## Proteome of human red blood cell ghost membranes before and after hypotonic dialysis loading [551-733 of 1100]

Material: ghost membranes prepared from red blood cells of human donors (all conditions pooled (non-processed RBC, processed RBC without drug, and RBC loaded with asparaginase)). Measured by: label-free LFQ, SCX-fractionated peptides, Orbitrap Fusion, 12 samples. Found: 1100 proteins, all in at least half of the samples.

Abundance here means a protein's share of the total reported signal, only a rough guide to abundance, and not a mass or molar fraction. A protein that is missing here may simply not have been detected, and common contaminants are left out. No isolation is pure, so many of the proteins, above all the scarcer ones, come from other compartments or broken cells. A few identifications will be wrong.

Symbol,Description,Abundance (ppm),Detected in
PCBD2,Pterin-4-alpha-carbinolamine dehydratase 2,23,10/12
ENO1,Alpha-enolase,23,12/12
FAM114A2,Protein FAM114A2,23,12/12
LASP1,LIM and SH3 domain protein 1,23,12/12
GCLM,Glutamate--cysteine ligase regulatory subunit,23,12/12
TSG101,Tumor susceptibility gene 101 protein,23,12/12
PLXNA1,Plexin-A1,23,10/12
PSMF1,Proteasome inhibitor PI31 subunit,22,12/12
OSBP2,Oxysterol-binding protein 2,22,12/12
PIN4,Peptidyl-prolyl cis-trans isomerase NIMA-interacting 4,22,11/12
PGM2,Phosphopentomutase,22,12/12
SLC12A7,Solute carrier family 12 member 7,22,12/12
CAD,Multifunctional protein CAD,22,12/12
NBAS,NBAS subunit of NRZ tethering complex,22,12/12
DPCD,Protein DPCD,22,12/12
RAB3GAP1,Rab3 GTPase-activating protein catalytic subunit,22,12/12
ATP6V0A1,V-type proton ATPase 116 kDa subunit a 1,22,12/12
NRBP1,Nuclear receptor-binding protein,22,12/12
PPP6C,Serine/threonine-protein phosphatase 6 catalytic subunit,22,12/12
CDC37,Hsp90 co-chaperone Cdc37,22,12/12
DLG1,Disks large homolog 1,21,12/12
FKBP4,Peptidyl-prolyl cis-trans isomerase FKBP4,21,12/12
PCBP1,Poly(rC)-binding protein 1,21,12/12
FTH1,Ferritin heavy chain,21,12/12
IGLC3/IGLC2/IGLC6,Immunoglobulin lambda constant 3,21,12/12
ZC3HAV1,Zinc finger CCCH-type antiviral protein 1,21,12/12
KCMF1,E3 ubiquitin-protein ligase KCMF1,21,12/12
KPNA4,Importin subunit alpha-3,21,12/12
RPN1,Dolichyl-diphosphooligosaccharide--protein glycosyltransferase subunit 1,21,12/12
HGS,Hepatocyte growth factor-regulated tyrosine kinase substrate,21,12/12
FAF1,FAS-associated factor 1,21,12/12
NUCB2,Nucleobindin-2,21,12/12
RAB11B/RAB11A,Ras-related protein Rab-11B,21,12/12
CHMP2A,Charged multivesicular body protein 2a,21,12/12
RAB3GAP2,Rab3 GTPase-activating protein non-catalytic subunit,20,12/12
SYK,Tyrosine-protein kinase SYK,20,12/12
GNPDA1,Glucosamine-6-phosphate deaminase 1,20,11/12
ADRM1,Proteasomal ubiquitin receptor ADRM1,20,12/12
CLTB,Clathrin light chain B,19,12/12
CHID1,Chitinase domain-containing protein 1,19,12/12
HNRNPK,Heterogeneous nuclear ribonucleoprotein K,19,12/12
APMAP,Adipocyte plasma membrane-associated protein,19,12/12
MYO1C,Unconventional myosin-Ic,19,12/12
C1orf198,Uncharacterized protein C1orf198,19,12/12
SND1,Staphylococcal nuclease domain-containing protein 1,19,12/12
MYL6,Myosin light polypeptide 6,18,12/12
RAB2B,Ras-related protein Rab-2B,18,12/12
OARD1,ADP-ribose glycohydrolase OARD1,18,12/12
CSE1L,Exportin-2,18,12/12
DCXR,L-xylulose reductase,18,12/12
LIN7C,Protein lin-7 homolog C,18,12/12
ABCA7,Phospholipid-transporting ATPase ABCA7,18,12/12
SEPSECS,O-phosphoseryl-tRNA(Sec) selenium transferase,18,12/12
GPHN,Gephyrin,18,12/12
USP24,Ubiquitin carboxyl-terminal hydrolase 24,18,12/12
ATP2A2,Sarcoplasmic/endoplasmic reticulum calcium ATPase 2,18,12/12
GMPR2,GMP reductase 2,18,12/12
GOLGA7,Golgin subfamily A member 7,18,12/12
IGBP1,Immunoglobulin-binding protein 1,18,12/12
HBG1,Hemoglobin subunit gamma-1,18,12/12
PPME1,Protein phosphatase methylesterase 1,18,12/12
ESYT2,Extended synaptotagmin-2,18,12/12
CD82,CD82 antigen,17,12/12
UCHL5,Ubiquitin carboxyl-terminal hydrolase isozyme L5,17,11/12
GDE1,Glycerophosphodiester phosphodiesterase 1,17,12/12
NF2,Merlin,17,12/12
DIP2B,Disco-interacting protein 2 homolog B,17,12/12
SYNCRIP,Heterogeneous nuclear ribonucleoprotein Q,17,12/12
TXNRD1,"Thioredoxin reductase 1, cytoplasmic",17,12/12
RBX1,E3 ubiquitin-protein ligase RBX1,17,8/12
RABEP1,Rab GTPase-binding effector protein 1,17,12/12
USO1,General vesicular transport factor p115,16,12/12
PLPBP,Pyridoxal phosphate homeostasis protein,16,12/12
DCAF6,DDB1- and CUL4-associated factor 6,16,9/12
ARL15,ADP-ribosylation factor-like protein 15,16,12/12
CHMP6,Charged multivesicular body protein 6,16,10/12
ANKRD28,Serine/threonine-protein phosphatase 6 regulatory ankyrin repeat subunit A,16,12/12
LTA4H,Leukotriene A-4 hydrolase,16,11/12
USE1,Vesicle transport protein USE1,16,12/12
ASPSCR1,Tether containing UBX domain for GLUT4,16,12/12
GUCD1,Protein GUCD1,15,12/12
UBXN1,UBX domain-containing protein 1,15,12/12
MAP2K3,Dual specificity mitogen-activated protein kinase kinase 3,15,12/12
S100A4,Protein S100-A4,15,11/12
ARPC2,Actin-related protein 2/3 complex subunit 2,15,11/12
KPNA6,Importin subunit alpha-7,15,10/12
STX2,Syntaxin-2,15,12/12
GMPPA,Mannose-1-phosphate guanylyltransferase regulatory subunit alpha,15,12/12
TAOK3,Serine/threonine-protein kinase TAO3,15,12/12
WARS1,"Tryptophan--tRNA ligase, cytoplasmic",14,12/12
PGAM1,Phosphoglycerate mutase 1,14,9/12
SNX2,Sorting nexin-2,14,12/12
AKR7A2,Aflatoxin B1 aldehyde reductase member 2,14,8/12
PSEN1,Presenilin-1,14,12/12
WDR44,WD repeat-containing protein 44,14,12/12
AGO3,Protein argonaute-3,14,12/12
PPP2R1B,Serine/threonine-protein phosphatase 2A 65 kDa regulatory subunit A beta isoform,14,10/12
CYB5B,Cytochrome b5 type B,14,12/12
PPP1R7,Protein phosphatase 1 regulatory subunit 7,14,12/12
UBA3,NEDD8-activating enzyme E1 catalytic subunit,14,12/12
EMD,Emerin,14,12/12
STRADB,STE20-related kinase adapter protein beta,14,12/12
BAG6,Large proline-rich protein BAG6,14,12/12
SYPL1,Synaptophysin-like protein 1,14,12/12
GTPBP1,GTP-binding protein 1,14,12/12
ACTN4,Alpha-actinin-4,14,9/12
ATP6V0D1,V-type proton ATPase subunit d 1,14,12/12
MTAP,S-methyl-5'-thioadenosine phosphorylase,14,10/12
EIF4G1,Eukaryotic translation initiation factor 4 gamma 1,14,12/12
RAD23B,UV excision repair protein RAD23 homolog B,14,10/12
SFT2D2,Vesicle transport protein SFT2B,14,9/12
NAE1,NEDD8-activating enzyme E1 regulatory subunit,13,12/12
MYADM,Myeloid-associated differentiation marker,13,11/12
RAB6B,Ras-related protein Rab-6B,13,11/12
EEF2,Elongation factor 2,13,11/12
ZW10,Centromere/kinetochore protein zw10 homolog,13,12/12
Mgu,Uroporphyrinogen-III synthase,13,12/12
LGALS8,Galectin-8,13,12/12
TUBA1B/TUBA1A/TUBA1C/…,Tubulin alpha-1B chain,13,9/12
ACTR3,Actin-related protein 3,13,12/12
ESD,S-formylglutathione hydrolase,13,9/12
RIC8A,Chaperone Ric-8A,13,12/12
SMC4,Structural maintenance of chromosomes protein 4,13,11/12
ERLIN2,Erlin-2,13,12/12
PABPC1/PABPC3,Polyadenylate-binding protein 1,13,12/12
HTATIP2,Protein HTATIP2,13,11/12
ERGIC1,Endoplasmic reticulum-Golgi intermediate compartment protein 1,13,11/12
EEFSEC,Selenocysteine-specific elongation factor,12,12/12
SGTA,Small glutamine-rich tetratricopeptide repeat-containing protein alpha,12,11/12
ABCC5,ATP-binding cassette sub-family C member 5,12,12/12
ATL2,Atlastin-2,12,12/12
NANS,N-acetylneuraminate-9-phosphate synthase,12,11/12
RILP,Rab-interacting lysosomal protein,12,12/12
PSMD10,26S proteasome non-ATPase regulatory subunit 10,12,10/12
GSTP1,Glutathione S-transferase P,12,9/12
TMC6,Transmembrane channel-like protein 6,12,11/12
CCNY,Cyclin-Y,12,12/12
KPNA1,Importin subunit alpha-5,12,12/12
ACTR10,Actin-related protein 10,12,12/12
TMED7,Transmembrane emp24 domain-containing protein 7,12,12/12
TMC8,Transmembrane channel-like protein 8,12,12/12
UFM1,Ubiquitin-fold modifier 1,12,10/12
XPNPEP1,Xaa-Pro aminopeptidase 1,12,11/12
SLC37A4,Glucose-6-phosphate exchanger SLC37A4,12,12/12
TM9SF3,Transmembrane 9 superfamily member 3,12,12/12
TTLL12,Tubulin--tyrosine ligase-like protein 12,12,12/12
DSP,Desmoplakin,12,12/12
NECAP2,Adaptin ear-binding coat-associated protein 2,12,11/12
THOP1,Thimet oligopeptidase,11,9/12
UBE2M,NEDD8-conjugating enzyme Ubc12,11,12/12
FAM234A,Protein FAM234A,11,12/12
LRRC59,Leucine-rich repeat-containing protein 59,11,11/12
SPCS2,Signal peptidase complex subunit 2,11,10/12
TMX4,Thioredoxin-related transmembrane protein 4,11,12/12
TLCD4,TLC domain-containing protein 4,11,12/12
ABHD16A,Phosphatidylserine lipase ABHD16A,11,12/12
C4B/C4A,Complement C4-B,11,10/12
SCCPDH,Saccharopine dehydrogenase-like oxidoreductase,11,12/12
PRDX4,Peroxiredoxin-4,11,12/12
CLIC1,Chloride intracellular channel protein 1,11,10/12
UBE2I,SUMO-conjugating enzyme UBC9,11,9/12
TRIM25,E3 ubiquitin/ISG15 ligase TRIM25,11,12/12
PPP2R5D,Serine/threonine-protein phosphatase 2A 56 kDa regulatory subunit delta isoform,11,12/12
SLK,STE20-like serine/threonine-protein kinase,11,12/12
SLC27A2,Long-chain fatty acid transport protein 2,11,12/12
HDGF,Hepatoma-derived growth factor,11,9/12
PI4KA,Phosphatidylinositol 4-kinase alpha,11,12/12
EHD1,EH domain-containing protein 1,10,11/12
CD2AP,CD2-associated protein,10,12/12
TMEM237,Transmembrane protein 237,10,12/12
CALU,Calumenin,10,11/12
EIF5,Eukaryotic translation initiation factor 5,10,12/12
MYDGF,Myeloid-derived growth factor,10,11/12
RAB5A,Ras-related protein Rab-5A,10,12/12
MFSD2B,Sphingosine-1-phosphate transporter MFSD2B,10,12/12
CTSE,Cathepsin E,10,9/12
CTPS1,CTP synthase 1,10,12/12
WBP2,WW domain-binding protein 2,10,10/12
GLO1,Lactoylglutathione lyase,10,11/12
SSR4,Translocon-associated protein subunit delta,10,12/12
DBNL,Drebrin-like protein,10,11/12
ELOB,Elongin-B,10,9/12
STX11,Syntaxin-11,10,11/12